# Prostate and testis expressed protein 2 (PATE2), Homo sapiens

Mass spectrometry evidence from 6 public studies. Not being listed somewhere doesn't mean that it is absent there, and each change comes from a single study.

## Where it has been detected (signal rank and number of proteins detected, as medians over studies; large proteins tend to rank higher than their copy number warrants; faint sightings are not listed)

- semen; #280 of 1800 (1 study)
- seminal plasma; #260 of 780 (1 study)
- sperm; #900 of 4500 (6 studies, 290 to 1600)